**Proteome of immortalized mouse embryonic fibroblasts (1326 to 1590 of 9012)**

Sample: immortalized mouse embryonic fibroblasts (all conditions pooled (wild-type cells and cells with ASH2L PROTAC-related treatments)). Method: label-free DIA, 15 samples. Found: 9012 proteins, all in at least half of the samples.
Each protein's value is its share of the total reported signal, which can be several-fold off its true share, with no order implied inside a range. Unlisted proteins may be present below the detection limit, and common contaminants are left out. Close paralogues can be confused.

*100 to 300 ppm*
Golgi resident protein GCP60 (Acbd3); Acyl-coenzyme A thioesterase 13 (Acot13); ADP-dependent glucokinase (Adpgk); A-kinase anchor protein 12 (Akap12); Aflatoxin B1 aldehyde reductase member 2 (Akr7a2); AMP deaminase 3 (Ampd3); AP-2 complex subunit alpha-2 (Ap2a2); Aprataxin and PNK-like factor (Aplf); ADP-ribosylation factor-like protein 8A (Arl8a); Acid ceramidase (Asah1); Tether containing UBX domain for GLUT4 (Aspscr1); Bleomycin hydrolase (Blmh); Calcium-regulated heat stable protein 1 (Carhsp1); Centrosomal protein of 76 kDa (Cep76); Ceramide synthase 2 (Cers2); Clathrin interactor 1 (Clint1); COP9 signalosome complex subunit 2 (Cops2); COP9 signalosome complex subunit 5 (Cops5); Catenin alpha-1 (Ctnna1); m7GpppX diphosphatase (Dcps); ATP-dependent RNA helicase DDX19A (Ddx19a); Dynamin-2 (Dnm2); Dysferlin (Dysf); Endothelin-converting enzyme 1 (Ece1); Endothelial differentiation-related factor 1 (Edf1); Protein EFR3 homolog A (Efr3a); 116 kDa U5 small nuclear ribonucleoprotein component (Eftud2); Eukaryotic initiation factor 4A-II (Eif4a2).
Ephrin type-A receptor 7 (Epha7); Endoplasmic reticulum-Golgi intermediate compartment protein 3 (Ergic3); Erlin-2 (Erlin2); Fatty acid desaturase 3 (Fads3); FAS-associated factor 2 (Faf2); Constitutive coactivator of PPAR-gamma-like protein 1 (FAM120A); Protein FAM162A (Fam162a); Protein FAM3C (Fam3c); Phenylalanine--tRNA ligase alpha subunit (Farsa); Filamin-binding LIM protein 1 (Fblim1); Peptidyl-prolyl cis-trans isomerase FKBP2 (Fkbp2); Frizzled-2 (Fzd2); Polypeptide N-acetylgalactosaminyltransferase 1 (Galnt1); Neutral alpha-glucosidase AB (Ganab); Glycine cleavage system H protein, mitochondrial (Gcsh); ATPase GET3 (Get3); Golgi apparatus protein 1 (Glg1); Guanine nucleotide-binding protein G(i) subunit alpha-3 (Gnai3); Guanine nucleotide-binding protein G(o) subunit alpha (Gnao1); GrpE protein homolog 1, mitochondrial (Grpel1); Histone H1.1 (H1-1); Heat shock 70 kDa protein 14 (Hspa14); Isocitrate dehydrogenase [NAD] subunit gamma 1, mitochondrial (Idh3g); Intraflagellar transport protein 172 homolog (Ift172); Interferon-stimulated 20 kDa exonuclease-like 2 (Isg20l2); Integrin alpha-V (Itgav); Isovaleryl-CoA dehydrogenase, mitochondrial (Ivd); Kinectin (Ktn1).
Leucyl-cystinyl aminopeptidase (Lnpep); Leucine-rich PPR motif-containing protein, mitochondrial (Lrpprc); Latexin (Lxn); DNA replication licensing factor MCM2 (Mcm2); DNA replication licensing factor MCM4 (Mcm4); Adenylyltransferase and sulfurtransferase MOCS3 (Mocs3); Nck-associated protein 1 (Nckap1); NAD(P)H dehydrogenase [quinone] 1 (Nqo1); 2-oxoglutarate dehydrogenase complex component E1 (Ogdh); Sister chromatid cohesion protein PDS5 homolog A (Pds5a); Prefoldin subunit 5 (Pfdn5); Phosphoglucomutase-1 (Pgm1); Phosphatidylinositol 4-phosphate 5-kinase type-1 alpha (Pip5k1a); Serine/threonine-protein phosphatase 2A 55 kDa regulatory subunit B alpha isoform (Ppp2r2a); Protein prune homolog 2 (Prune2); 26S proteasome non-ATPase regulatory subunit 5 (Psmd5); Proteasome activator complex subunit 3 (Psme3); Ras-related protein Rab-5A (Rab5a); E3 ubiquitin-protein ligase RBX1 (Rbx1); GTP-binding protein Rheb (Rheb); RNA-binding protein with serine-rich domain 1 (Rnps1); Rho-associated protein kinase 2 (Rock2); Histone deacetylase complex subunit SAP18 (Sap18); SAP domain-containing ribonucleoprotein (Sarnp); Secretory carrier-associated membrane protein 3 (Scamp3); Short coiled-coil protein (Scoc); 45 kDa calcium-binding protein (Sdf4); Septin-8 (Septin8).
Splicing factor, suppressor of white-apricot homolog (Sfswap); Endophilin-A2 (Sh3gl1); Electrogenic aspartate/glutamate antiporter SLC25A12, mitochondrial (Slc25a12); SWI/SNF-related matrix-associated actin-dependent regulator of chromatin subfamily A containing DEAD/H box 1 (Smarcad1); Sorting nexin-12 (Snx12); Signal recognition particle subunit SRP54 (Srp54); Signal transducing adapter molecule 1 (Stam); Synaptophysin-like protein 1 (Sypl1); tRNA (guanine(6)-N(2))-methyltransferase THUMP3 (Thumpd3); Thymocyte nuclear protein 1 (Thyn1); Mitochondrial import inner membrane translocase subunit TIM50 (Timm50); Voltage-gated monoatomic cation channel TMEM109 (Tmem109); Tropomodulin-3 (Tmod3); Tensin-3 (Tns3); Mitochondrial import receptor subunit TOM22 homolog (Tomm22); Mitochondrial import receptor subunit TOM70 (Tomm70); Tumor necrosis factor receptor type 1-associated DEATH domain protein (Tradd); TSC22 domain family protein 1 (Tsc22d1); Tetraspanin-6 (Tspan6); Thiosulfate sulfurtransferase/rhodanese-like domain-containing protein 3 (Tstd3); Thioredoxin-like protein 4A (Txnl4a); UDP-N-acetylhexosamine pyrophosphorylase-like protein 1 (Uap1l1); Ubiquitin-protein ligase E3A (Ube3a); Ubiquitin-protein ligase E3C (Ube3c); Ubiquilin-1 (Ubqln1); UPF3 regulator of nonsense transcripts homolog B (yeast) (Upf3b); UV radiation resistance-associated protein (Uvrag); Prefoldin subunit 3 (Vbp1).
Vacuolar ATPase assembly integral membrane protein Vma21 (Vma21); NEDD4-like E3 ubiquitin-protein ligase WWP2 (Wwp2); Pre-mRNA-splicing factor SYF1 (Xab2); Xaa-Pro aminopeptidase 1 (Xpnpep1); YTH domain-containing family protein 1 (Ythdf1).

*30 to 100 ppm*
Palmitoyl-protein thioesterase ABHD10, mitochondrial (Abhd10); Acyl-CoA-binding domain-containing protein 5 (Acbd5); Rabankyrin-5 (Ankfy1); Apoptosis inhibitor 5 (Api5); ADP-ribosylation factor 6 (Arf6); Aspartyl/asparaginyl beta-hydroxylase (Asph); Atlastin-3 (Atl3); V-type proton ATPase subunit d 1 (Atp6v0d1); V-type proton ATPase catalytic subunit A (Atp6v1a); Bcl-2-associated transcription factor 1 (Bclaf1); Protein bicaudal D homolog 2 (Bicd2); BRO1 domain-containing protein BROX (Brox); Chromobox protein homolog 5 (Cbx5); Cyclin-dependent kinase 13 (Cdk13); Cyclin-dependent kinase 4 (Cdk4); MICOS complex subunit Mic19 (Chchd3); Cytosolic non-specific dipeptidase (Cndp2); Metal transporter CNNM4 (Cnnm4); COP9 signalosome complex subunit 7b (Cops7b); Alpha-crystallin B chain (Cryab); Casein kinase II subunit beta (Csnk2b); Cystathionine gamma-lyase (Cth); Catenin delta-1 (Ctnnd1); Drebrin-like protein (Dbnl); Probable ATP-dependent RNA helicase DDX46 (Ddx46); DnaJ homolog subfamily C member 8 (Dnajc8); Dynamin-1-like protein (Dnm1l); Dynein light chain Tctex-type 1 (Dynlt1).
Proteasome adapter and scaffold protein ECM29 (Ecpas); Eukaryotic translation initiation factor 4 gamma 3 (Eif4g3); Alpha-endosulfine (Ensa); Ephrin type-A receptor 2 (Epha2); Exocyst complex component 4 (Exoc4); FAT atypical cadherin 1 (Fat1); Flap endonuclease 1 (Fen1); Mitochondrial fission 1 protein (Fis1); Formin-like protein 3 (Fmnl3); RNA-binding protein FXR1 (Fxr1); Glia maturation factor beta (Gmfb); Golgin B1 (Golgb1); Glycerophosphocholine phosphodiesterase GPCPD1 (Gpcpd1); COP9 signalosome complex subunit 1 (Gps1); Glutathione reductase, mitochondrial (Gsr); HEAT repeat-containing protein 5B (Heatr5b); Hydroxymethylglutaryl-CoA synthase, cytoplasmic (Hmgcs1); Homeobox protein Hox-A13 (Hoxa13); Hippocalcin-like protein 1 (Hpcal1); GTPase HRas (Hras); Intraflagellar transport protein 25 homolog (Ift25); Interleukin enhancer-binding factor 3 (Ilf3); Inosine triphosphate pyrophosphatase (Itpa); Lon protease homolog, mitochondrial (Lonp1); U6 snRNA-associated Sm-like protein LSm2 (Lsm2); U6 snRNA-associated Sm-like protein LSm8 (Lsm8); Epididymis-specific alpha-mannosidase (Man2b2); Dual specificity mitogen-activated protein kinase kinase 2 (Map2k2).
Mitogen-activated protein kinase kinase kinase 2 (Map3k2); Methionine adenosyltransferase 2 subunit beta (Mat2b); Multiple coagulation factor deficiency protein 2 homolog (Mcfd2); DNA replication licensing factor MCM6 (Mcm6); Midasin (Mdn1); MOB kinase activator 1B (Mob1b/Mob1a); Small ribosomal subunit protein uS5m (Mrps5); Cytochrome c oxidase subunit 1 (Mtco1); Poly(A) RNA polymerase, mitochondrial (Mtpap); MYG1 exonuclease (Myg1); N-alpha-acetyltransferase 15, NatA auxiliary subunit (Naa15); Neural cell adhesion molecule 1 (Ncam1); BOS complex subunit NCLN (Ncln); NADH dehydrogenase [ubiquinone] 1 alpha subcomplex subunit 2 (Ndufa2); NADH dehydrogenase [ubiquinone] 1 beta subcomplex subunit 3 (Ndufb3); NADH dehydrogenase [ubiquinone] iron-sulfur protein 6, mitochondrial (Ndufs6); NADH dehydrogenase [ubiquinone] flavoprotein 1, mitochondrial (Ndufv1); NADH dehydrogenase [ubiquinone] flavoprotein 2, mitochondrial (Ndufv2); Nucleolar and coiled-body phosphoprotein 1 (Nolc1); 7-methylguanosine phosphate-specific 5'-nucleotidase (Nt5c3b); Cleavage and polyadenylation specificity factor subunit 5 (Nudt21); Nuclear pore complex protein Nup93 (Nup93); Nuclear valosin-containing protein-like (Nvl); Oxidation resistance protein 1 (Oxr1); Protein mono-ADP-ribosyltransferase PARP3 (Parp3); Profilin-2 (Pfn2); Protein O-linked-mannose beta-1,2-N-acetylglucosaminyltransferase 1 (Pomgnt1); Prolyl endopeptidase-like (Prepl).
cAMP-dependent protein kinase catalytic subunit beta (Prkacb); cAMP-dependent protein kinase type II-beta regulatory subunit (Prkar2b); Ribose-phosphate pyrophosphokinase 1 (Prps1); 26S proteasome non-ATPase regulatory subunit 9 (Psmd9); Tyrosine-protein phosphatase non-receptor type 12 (Ptpn12); Pyrroline-5-carboxylate reductase 2 (Pycr2); Pyrroline-5-carboxylate reductase 3 (Pycr3); E3 SUMO-protein ligase RanBP2 (Ranbp2); RNA-binding protein 14 (Rbm14); Splicing factor 45 (Rbm17); RNA-binding motif, single-stranded-interacting protein 2 (Rbms2); Replication factor C subunit 2 (Rfc2); E3 ubiquitin-protein ligase RNF126 (Rnf126); Aminopeptidase B (Rnpep); Regulation of nuclear pre-mRNA domain-containing protein 2 (Rprd2); RNA transcription, translation and transport factor protein (RTRAF); Deoxynucleoside triphosphate triphosphohydrolase SAMHD1 (Samhd1); Protein scribble homolog (Scrib); Translocation protein SEC63 homolog (Sec63); Thioredoxin reductase-like selenoprotein T (Selenot); R86 (Serpinb9b); Splicing factor 1 (Sf1); Splicing factor 3A subunit 1 (Sf3a1); Splicing factor 3B subunit 2 (Sf3b2); Sideroflexin-3 (Sfxn3); SH3 domain-binding protein 4 (Sh3bp4); SH3 and PX domain-containing protein 2A (Sh3pxd2a); Neutral amino acid transporter A (Slc1a4).
Tricarboxylate transport protein, mitochondrial (Slc25a1); Mitochondrial carnitine/acylcarnitine carrier protein (Slc25a20); Mitochondrial nicotinamide adenine dinucleotide transporter SLC25A51 (Slc25a51); U1 small nuclear ribonucleoprotein 70 kDa (Snrnp70); Sorting nexin-7 (Snx7); Signal peptidase complex subunit 2 (Spcs2); Serine palmitoyltransferase 1 (Sptlc1); Signal recognition particle 14 kDa protein (Srp14); Serine/arginine repetitive matrix protein 2 (Srrm2); Serine/threonine-protein kinase 3 (Stk3); Syntaxin-12 (Stx12); Syntaxin-17 (Stx17); SUN domain-containing protein 2 (Sun2); Transcription initiation factor TFIID subunit 9 (Taf9); TBC1 domain family member 13 (Tbc1d13); Tubulin-specific chaperone D (Tbcd); Testin (Tes); Transforming growth factor beta-1-induced transcript 1 protein (Tgfb1i1); Thyroid hormone receptor-associated protein 3 (Thrap3); Mitochondrial import inner membrane translocase subunit Tim8 A (Timm8a1); Transmembrane emp24 domain-containing protein 5 (Tmed5); TATA element modulatory factor (Tmf1); Protein O-mannosyl-transferase TMTC3 (Tmtc3); Protein disulfide-isomerase TMX3 (Tmx3); Torsin-1A-interacting protein 2 (Tor1aip2); Tumor protein D52 (Tpd52); Tripartite motif-containing protein 16 (Trim16); Transformation/transcription domain-associated protein (Trrap).
Ubiquitin-like protein 5 (Ubl5); Regulator of nonsense transcripts 1 (Upf1); Cytochrome b-c1 complex subunit 8 (Uqcrq); Vascular endothelial zinc finger 1 (Vezf1); Protein wntless homolog (Wls); Tyrosine--tRNA ligase, mitochondrial (Yars2); Synaptobrevin homolog YKT6 (Ykt6); Zinc finger CCCH domain-containing protein 15 (Zc3h15).